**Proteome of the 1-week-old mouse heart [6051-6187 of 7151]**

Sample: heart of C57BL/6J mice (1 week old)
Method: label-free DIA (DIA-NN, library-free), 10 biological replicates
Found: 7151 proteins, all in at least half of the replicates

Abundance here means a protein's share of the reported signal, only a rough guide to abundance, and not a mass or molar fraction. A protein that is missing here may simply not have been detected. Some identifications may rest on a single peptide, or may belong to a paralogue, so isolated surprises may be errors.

{"gene": "Atraid", "protein": "All-trans retinoic acid-induced differentiation factor", "share (ppm)": 3.1, "found in": "10/10"}
{"gene": "Rbck1", "protein": "RanBP-type and C3HC4-type zinc finger-containing protein 1", "share (ppm)": 3.1, "found in": "10/10"}
{"gene": "Nol11", "protein": "Nucleolar protein 11", "share (ppm)": 3.1, "found in": "8/10"}
{"gene": "Vps37a", "protein": "Vacuolar protein sorting-associated protein 37A", "share (ppm)": 3.1, "found in": "10/10"}
{"gene": "Pabir1", "protein": "P2R1A-PPP2R2A-interacting phosphatase regulator 1", "share (ppm)": 3.1, "found in": "10/10"}
{"gene": "Ldb1", "protein": "LIM domain-binding protein 1", "share (ppm)": 3.1, "found in": "7/10"}
{"gene": "Ddx20", "protein": "Probable ATP-dependent RNA helicase DDX20", "share (ppm)": 3.1, "found in": "10/10"}
{"gene": "Qsox2", "protein": "Sulfhydryl oxidase 2", "share (ppm)": 3.1, "found in": "10/10"}
{"gene": "P04945", "protein": "Ig kappa chain V-VI region NQ2-6.1", "share (ppm)": 3.1, "found in": "10/10"}
{"gene": "Apbb1", "protein": "Amyloid beta precursor protein binding family B member 1", "share (ppm)": 3.1, "found in": "9/10"}
{"gene": "Stxbp5", "protein": "Syntaxin-binding protein 5", "share (ppm)": 3.1, "found in": "10/10"}
{"gene": "Psmg3", "protein": "Proteasome assembly chaperone 3", "share (ppm)": 3.1, "found in": "7/10"}
{"gene": "Phf10", "protein": "PHD finger protein 10", "share (ppm)": 3.1, "found in": "9/10"}
{"gene": "Plcl1", "protein": "Inactive phospholipase C-like protein 1", "share (ppm)": 3.1, "found in": "10/10"}
{"gene": "Otop3", "protein": "Proton channel OTOP3", "share (ppm)": 3.1, "found in": "9/10"}
{"gene": "Ccdc80", "protein": "Coiled-coil domain-containing protein 80", "share (ppm)": 3.1, "found in": "9/10"}
{"gene": "Hmga2", "protein": "High mobility group protein HMGI-C", "share (ppm)": 3.1, "found in": "10/10"}
{"gene": "Igfbp2", "protein": "Insulin-like growth factor-binding protein 2", "share (ppm)": 3.1, "found in": "10/10"}
{"gene": "Tbc1d2b", "protein": "TBC1 domain family member 2B", "share (ppm)": 3.1, "found in": "9/10"}
{"gene": "Arhgef5", "protein": "Rho guanine nucleotide exchange factor 5", "share (ppm)": 3.1, "found in": "9/10"}
{"gene": "Nat2", "protein": "Arylamine N-acetyltransferase 2", "share (ppm)": 3.1, "found in": "7/10"}
{"gene": "Sfr1", "protein": "Swi5-dependent recombination DNA repair protein 1 homolog", "share (ppm)": 3, "found in": "10/10"}
{"gene": "Arfip2", "protein": "Arfaptin-2", "share (ppm)": 3, "found in": "8/10"}
{"gene": "Mocs1", "protein": "Molybdenum cofactor biosynthesis protein 1", "share (ppm)": 3, "found in": "9/10"}
{"gene": "Mkln1", "protein": "Muskelin", "share (ppm)": 3, "found in": "10/10"}
{"gene": "Ltf", "protein": "Lactotransferrin", "share (ppm)": 3, "found in": "6/10"}
{"gene": "Agpat4", "protein": "1-acyl-sn-glycerol-3-phosphate acyltransferase delta", "share (ppm)": 3, "found in": "8/10"}
{"gene": "Gpatch1", "protein": "G patch domain-containing protein 1", "share (ppm)": 3, "found in": "7/10"}
{"gene": "Cyth3", "protein": "Cytohesin-3", "share (ppm)": 3, "found in": "5/10"}
{"gene": "Pawr", "protein": "PRKC apoptosis WT1 regulator protein", "share (ppm)": 3, "found in": "8/10"}
{"gene": "Pi16", "protein": "Peptidase inhibitor 16", "share (ppm)": 3, "found in": "8/10"}
{"gene": "Ptprg", "protein": "Receptor-type tyrosine-protein phosphatase gamma", "share (ppm)": 3, "found in": "10/10"}
{"gene": "Tbpl1", "protein": "TATA box-binding protein-like 1", "share (ppm)": 3, "found in": "9/10"}
{"gene": "Mideas", "protein": "Mitotic deacetylase-associated SANT domain protein", "share (ppm)": 3, "found in": "8/10"}
{"gene": "Klhdc2", "protein": "Kelch domain-containing protein 2", "share (ppm)": 3, "found in": "8/10"}
{"gene": "Mcf2l", "protein": "Guanine nucleotide exchange factor DBS", "share (ppm)": 3, "found in": "10/10"}
{"gene": "Nle1", "protein": "Notchless protein homolog 1", "share (ppm)": 3, "found in": "8/10"}
{"gene": "Rmc1", "protein": "Regulator of MON1-CCZ1 complex", "share (ppm)": 3, "found in": "9/10"}
{"gene": "Mafg", "protein": "Transcription factor MafG", "share (ppm)": 3, "found in": "6/10"}
{"gene": "Apcs", "protein": "Serum amyloid P-component", "share (ppm)": 3, "found in": "10/10"}
{"gene": "Igfbp5", "protein": "Insulin-like growth factor-binding protein 5", "share (ppm)": 3, "found in": "7/10"}
{"gene": "Rcl1", "protein": "RNA 3'-terminal phosphate cyclase-like protein", "share (ppm)": 3, "found in": "10/10"}
{"gene": "Phkg2", "protein": "Phosphorylase b kinase gamma catalytic chain, liver/testis isoform", "share (ppm)": 3, "found in": "9/10"}
{"gene": "Gle1", "protein": "mRNA export factor GLE1", "share (ppm)": 3, "found in": "8/10"}
{"gene": "Hgfac", "protein": "Hepatocyte growth factor activator serine protease", "share (ppm)": 3, "found in": "10/10"}
{"gene": "H2-Q7", "protein": "H-2 class I histocompatibility antigen, Q7 alpha chain", "share (ppm)": 3, "found in": "5/10"}
{"gene": "Rpp40", "protein": "Ribonuclease P protein subunit p40", "share (ppm)": 3, "found in": "6/10"}
{"gene": "Scd1", "protein": "Acyl-CoA desaturase 1", "share (ppm)": 3, "found in": "5/10"}
{"gene": "Tbck", "protein": "TBC domain-containing protein kinase-like protein", "share (ppm)": 3, "found in": "9/10"}
{"gene": "Mgat1", "protein": "Alpha-1,3-mannosyl-glycoprotein 2-beta-N-acetylglucosaminyltransferase", "share (ppm)": 3, "found in": "10/10"}
{"gene": "Fbxo7", "protein": "F-box only protein 7", "share (ppm)": 3, "found in": "10/10"}
{"gene": "Cnot8", "protein": "CCR4-NOT transcription complex subunit 8", "share (ppm)": 3, "found in": "8/10"}
{"gene": "Znf787", "protein": "Zinc finger protein 787", "share (ppm)": 3, "found in": "10/10"}
{"gene": "Cdk17", "protein": "Cyclin-dependent kinase 17", "share (ppm)": 3, "found in": "10/10"}
{"gene": "Slu7", "protein": "Pre-mRNA-splicing factor SLU7", "share (ppm)": 3, "found in": "10/10"}
{"gene": "Sipa1l2", "protein": "Signal-induced proliferation-associated 1-like protein 2", "share (ppm)": 3, "found in": "10/10"}
{"gene": "Dhx38", "protein": "RNA helicase", "share (ppm)": 3, "found in": "10/10"}
{"gene": "Emg1", "protein": "Ribosomal RNA small subunit methyltransferase NEP1", "share (ppm)": 3, "found in": "6/10"}
{"gene": "Eif4ebp2", "protein": "Eukaryotic translation initiation factor 4E-binding protein 2", "share (ppm)": 3, "found in": "10/10"}
{"gene": "Mtrf1l", "protein": "Peptide chain release factor 1-like, mitochondrial", "share (ppm)": 2.9, "found in": "10/10"}
{"gene": "Chuk", "protein": "Inhibitor of nuclear factor kappa-B kinase subunit alpha", "share (ppm)": 2.9, "found in": "10/10"}
{"gene": "Accs", "protein": "1-aminocyclopropane-1-carboxylate synthase-like protein 1", "share (ppm)": 2.9, "found in": "9/10"}
{"gene": "Stim2", "protein": "Stromal interaction molecule 2", "share (ppm)": 2.9, "found in": "10/10"}
{"gene": "Chac2", "protein": "Putative glutathione-specific gamma-glutamylcyclotransferase 2", "share (ppm)": 2.9, "found in": "10/10"}
{"gene": "Pdcd2", "protein": "Programmed cell death protein 2", "share (ppm)": 2.9, "found in": "10/10"}
{"gene": "Stk26", "protein": "Serine/threonine-protein kinase 26", "share (ppm)": 2.9, "found in": "10/10"}
{"gene": "Fam185a", "protein": "Protein FAM185A", "share (ppm)": 2.9, "found in": "10/10"}
{"gene": "Ss18", "protein": "Protein SSXT", "share (ppm)": 2.9, "found in": "9/10"}
{"gene": "P01734", "protein": "T-cell receptor beta chain V region 3H.25", "share (ppm)": 2.9, "found in": "5/10"}
{"gene": "Nmrk2", "protein": "Nicotinamide riboside kinase 2", "share (ppm)": 2.9, "found in": "5/10"}
{"gene": "Q9CYI0", "protein": "Protein Njmu-R1", "share (ppm)": 2.9, "found in": "10/10"}
{"gene": "Arf1", "protein": "ADP-ribosylation factor 1", "share (ppm)": 2.9, "found in": "7/10"}
{"gene": "Ccdc69", "protein": "Coiled-coil domain-containing protein 69", "share (ppm)": 2.9, "found in": "10/10"}
{"gene": "Ralgapa2", "protein": "Ral GTPase-activating protein subunit alpha-2", "share (ppm)": 2.9, "found in": "10/10"}
{"gene": "Kifap3", "protein": "Kinesin-associated protein 3", "share (ppm)": 2.9, "found in": "7/10"}
{"gene": "Ciz1", "protein": "CDKN1A-interacting zinc finger protein 1", "share (ppm)": 2.9, "found in": "10/10"}
{"gene": "Fiz1", "protein": "Flt3-interacting zinc finger protein 1", "share (ppm)": 2.9, "found in": "9/10"}
{"gene": "Metap1d", "protein": "Methionine aminopeptidase 1D, mitochondrial", "share (ppm)": 2.9, "found in": "8/10"}
{"gene": "Arhgef40", "protein": "Rho guanine nucleotide exchange factor 40", "share (ppm)": 2.9, "found in": "10/10"}
{"gene": "Ccdc97", "protein": "Coiled-coil domain-containing protein 97", "share (ppm)": 2.9, "found in": "9/10"}
{"gene": "Camsap2", "protein": "Calmodulin-regulated spectrin-associated protein 2", "share (ppm)": 2.9, "found in": "10/10"}
{"gene": "F2rl2", "protein": "Proteinase-activated receptor 3", "share (ppm)": 2.9, "found in": "10/10"}
{"gene": "Cmtm3", "protein": "CKLF-like MARVEL transmembrane domain-containing protein 3", "share (ppm)": 2.9, "found in": "5/10"}
{"gene": "Slc47a1", "protein": "Multidrug and toxin extrusion protein 1", "share (ppm)": 2.9, "found in": "10/10"}
{"gene": "Ccdc85c", "protein": "Coiled-coil domain-containing protein 85C", "share (ppm)": 2.9, "found in": "10/10"}
{"gene": "Ckap2", "protein": "Cytoskeleton-associated protein 2", "share (ppm)": 2.9, "found in": "8/10"}
{"gene": "Galnt7", "protein": "N-acetylgalactosaminyltransferase 7", "share (ppm)": 2.9, "found in": "9/10"}
{"gene": "Snx24", "protein": "Sorting nexin-24", "share (ppm)": 2.9, "found in": "9/10"}
{"gene": "Cln5", "protein": "Bis(monoacylglycero)phosphate synthase CLN5", "share (ppm)": 2.9, "found in": "10/10"}
{"gene": "Snx21", "protein": "Sorting nexin-21", "share (ppm)": 2.9, "found in": "10/10"}
{"gene": "Fuca1", "protein": "Tissue alpha-L-fucosidase", "share (ppm)": 2.9, "found in": "6/10"}
{"gene": "Chrne", "protein": "Acetylcholine receptor subunit epsilon", "share (ppm)": 2.9, "found in": "5/10"}
{"gene": "Srcap", "protein": "Snf2-related CREBBP activator protein", "share (ppm)": 2.9, "found in": "9/10"}
{"gene": "Chd3", "protein": "DNA helicase", "share (ppm)": 2.9, "found in": "9/10"}
{"gene": "Crtc3", "protein": "CREB-regulated transcription coactivator 3", "share (ppm)": 2.9, "found in": "10/10"}
{"gene": "Akap5", "protein": "A-kinase anchor protein 5", "share (ppm)": 2.9, "found in": "6/10"}
{"gene": "Zbtb7a", "protein": "Zinc finger and BTB domain-containing protein 7A", "share (ppm)": 2.9, "found in": "9/10"}
{"gene": "Slc39a10", "protein": "Zinc transporter ZIP10", "share (ppm)": 2.9, "found in": "10/10"}
{"gene": "Sfswap", "protein": "Splicing factor, suppressor of white-apricot homolog", "share (ppm)": 2.8, "found in": "8/10"}
{"gene": "Siglec5", "protein": "Sialic acid-binding Ig-like lectin 5", "share (ppm)": 2.8, "found in": "5/10"}
{"gene": "Tbl1xr1", "protein": "F-box-like/WD repeat-containing protein TBL1XR1", "share (ppm)": 2.8, "found in": "10/10"}
{"gene": "Clec14a", "protein": "C-type lectin domain family 14 member A", "share (ppm)": 2.8, "found in": "10/10"}
{"gene": "Phf6", "protein": "PHD finger protein 6", "share (ppm)": 2.8, "found in": "10/10"}
{"gene": "Mblac2", "protein": "Acyl-coenzyme A thioesterase MBLAC2", "share (ppm)": 2.8, "found in": "10/10"}
{"gene": "Hdac10", "protein": "Polyamine deacetylase HDAC10", "share (ppm)": 2.8, "found in": "10/10"}
{"gene": "Crocc", "protein": "Rootletin", "share (ppm)": 2.8, "found in": "10/10"}
{"gene": "Mcoln3", "protein": "Mucolipin-3", "share (ppm)": 2.8, "found in": "9/10"}
{"gene": "Abcd4", "protein": "Lysosomal cobalamin transporter ABCD4", "share (ppm)": 2.8, "found in": "10/10"}
{"gene": "Fastkd5", "protein": "FAST kinase domain-containing protein 5, mitochondrial", "share (ppm)": 2.8, "found in": "10/10"}
{"gene": "Mrs2", "protein": "Magnesium transporter MRS2 homolog, mitochondrial", "share (ppm)": 2.8, "found in": "7/10"}
{"gene": "Mnat1", "protein": "CDK-activating kinase assembly factor MAT1", "share (ppm)": 2.8, "found in": "9/10"}
{"gene": "Piezo1", "protein": "Piezo-type mechanosensitive ion channel component 1", "share (ppm)": 2.8, "found in": "10/10"}
{"gene": "Hebp2", "protein": "Heme-binding protein 2", "share (ppm)": 2.8, "found in": "9/10"}
{"gene": "Med29", "protein": "Mediator of RNA polymerase II transcription subunit 29", "share (ppm)": 2.8, "found in": "9/10"}
{"gene": "Q3TQI7", "protein": "Splicing factor C9orf78 homolog", "share (ppm)": 2.8, "found in": "8/10"}
{"gene": "Itpr2", "protein": "Inositol 1,4,5-trisphosphate-gated calcium channel ITPR2", "share (ppm)": 2.8, "found in": "10/10"}
{"gene": "Ighv5-17", "protein": "Immunoglobulin heavy variable 5-17", "share (ppm)": 2.8, "found in": "8/10"}
{"gene": "Spout1", "protein": "28S rRNA (uridine-N(3))-methyltransferase", "share (ppm)": 2.8, "found in": "8/10"}
{"gene": "Ltbp2", "protein": "Latent-transforming growth factor beta-binding protein 2", "share (ppm)": 2.8, "found in": "6/10"}
{"gene": "Tom1l1", "protein": "TOM1-like protein 1", "share (ppm)": 2.8, "found in": "9/10"}
{"gene": "Rbsn", "protein": "Rabenosyn-5", "share (ppm)": 2.8, "found in": "9/10"}
{"gene": "Wac", "protein": "WW domain-containing adapter protein with coiled-coil", "share (ppm)": 2.8, "found in": "7/10"}
{"gene": "Thbs2", "protein": "Thrombospondin-2", "share (ppm)": 2.8, "found in": "10/10"}
{"gene": "Pygo2", "protein": "Pygopus 2", "share (ppm)": 2.8, "found in": "10/10"}
{"gene": "Kif21a", "protein": "Kinesin-like protein KIF21A", "share (ppm)": 2.8, "found in": "9/10"}
{"gene": "Urgcp", "protein": "Up-regulator of cell proliferation", "share (ppm)": 2.8, "found in": "10/10"}
{"gene": "Nbeal1", "protein": "Neurobeachin-like 1", "share (ppm)": 2.8, "found in": "10/10"}
{"gene": "Rreb1", "protein": "Ras-responsive element-binding protein 1", "share (ppm)": 2.8, "found in": "8/10"}
{"gene": "Col4a5", "protein": "Col4a5 protein", "share (ppm)": 2.8, "found in": "6/10"}
{"gene": "Dock11", "protein": "Dedicator of cytokinesis protein 11", "share (ppm)": 2.8, "found in": "9/10"}
{"gene": "Rab30", "protein": "Ras-related protein Rab-30", "share (ppm)": 2.8, "found in": "9/10"}
{"gene": "F13b", "protein": "Coagulation factor XIII B chain", "share (ppm)": 2.7, "found in": "9/10"}
{"gene": "Ftsj1", "protein": "tRNA (cytidine(32)/guanosine(34)-2'-O)-methyltransferase", "share (ppm)": 2.7, "found in": "10/10"}
{"gene": "Pmf1", "protein": "Polyamine-modulated factor 1", "share (ppm)": 2.7, "found in": "10/10"}
{"gene": "Ostm1", "protein": "Osteopetrosis-associated transmembrane protein 1", "share (ppm)": 2.7, "found in": "8/10"}
{"gene": "Prpf39", "protein": "Pre-mRNA-processing factor 39", "share (ppm)": 2.7, "found in": "5/10"}
{"gene": "Sh3d19", "protein": "SH3 domain-containing protein 19", "share (ppm)": 2.7, "found in": "8/10"}